== Protein composition of whole venom from the centipede Hemiscolopendra marginata ==

Venom was collected from a scolopendromorph centipede, Hemiscolopendra marginata, from the United States. The whole venom was digested with trypsin and analysed by LC-MS/MS. Peptides were matched to protein sequences predicted from centipede venom-gland transcripts. Centipede venoms hold many small cysteine-rich toxins, the scoloptoxins (SLPTX families), alongside larger enzymes and secretory proteins.

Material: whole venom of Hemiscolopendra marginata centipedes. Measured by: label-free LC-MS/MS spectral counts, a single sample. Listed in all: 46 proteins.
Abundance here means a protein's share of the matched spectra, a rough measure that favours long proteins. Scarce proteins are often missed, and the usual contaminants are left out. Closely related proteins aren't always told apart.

rank	id	name	share (%)
1	A0A646QER6	Scol-GGT	20
2	A0A646QDZ6	Cysteine-rich venom protein	19
3	A0A646QDH2	Cysteine-rich venom protein	11
4	A0A646QD69	Scol-GGT	6.8
5	A0A646QGC8	Scol-GGT	4.7
6	A0A646QDX6	SLPTX15	3.8
7	A0A646QI21	Cysteine-rich venom protein	3.6
8	A0A646QFL5	Scol-DUF3472	3.5
9	A0A646QF75	Venom protein	3.1
10	A0A646QFR5	Cysteine-rich venom protein	2.5
11	A0A646QD99	SLPTX10	2
12	A0A646QC78	Venom Protein	1.8
13	A0A646QE39	SLPTX4	1.8
14	A0A646QCB0	Venom protein	1.7
15	A0A646QDJ2	Venom protein	1.4
16	A0A646QDF2	Venom protein	1.2
17	A0A646QCB8	Venom protein	1.2
18	A0A646QI70	Cysteine-rich venom protein	1.1
19	A0A646QDU8	Venom protein	1.1
20	A0A646QGS6	Cysteine-rich venom protein	1.1
21	A0A646QJ12	Venom protein	0.92
22	A0A646QEE0	SLPTX15	0.92
23	A0A646QDC6	SLPTX10	0.75
24	A0A646QCL1	SLPTX16	0.49
25	A0A646QFF7	Venom protein	0.47
26	A0A646QCE5	Venom protein	0.41
27	A0A646QI50	Venom protein	0.4
28	A0A646QF41	SLPTX10	0.37
29	A0A646QDZ8	Cysteine-rich venom protein	0.35
30	A0A646QDC3	SLPTX10	0.34
31	A0A646QDA2	Venom protein	0.32
32	A0A646QI04	Scol-GGT	0.24
33	A0A646QCV0	Venom protein	0.18
34	A0A646QEW7	Venom protein	0.18
35	A0A646QF65	U-SLPTX11	0.17
36	A0A646QIB8	chitinase	0.17
37	A0A646QDG0	SLPTX10	0.16
38	A0A646QEI5	Scol-BPFTx	0.16
39	A0A646QE15	SLPTX11	0.14
40	A0A646QD27	Cysteine-rich venom protein	0.13
41	A0A646QFD0	SLPTX11	0.11
42	A0A646QID0	SLPTX4	0.071
43	A0A646QE43	Venom protein	0.056
44	A0A646QE17	SLPTX11	0.042
45	A0A646QI28	SLPTX11	0.042
46	A0A646QEH8	Venom protein	0.042

The top of the list is dominated by gamma-glutamyl transpeptidases (Scol-GGT) and cysteine-rich venom proteins of the CAP superfamily, which together make up well over half of the signal. Several scoloptoxin families follow, including SLPTX15, SLPTX10 and SLPTX4, and a beta-pore-forming toxin and a chitinase appear at low levels. Many entries carry only a generic venom protein name, so their functions are not known. The values are each protein's share of the total spectral counts, not absolute amounts. The replicates are repeat LC-MS/MS injections of venom from a single individual, not separate animals.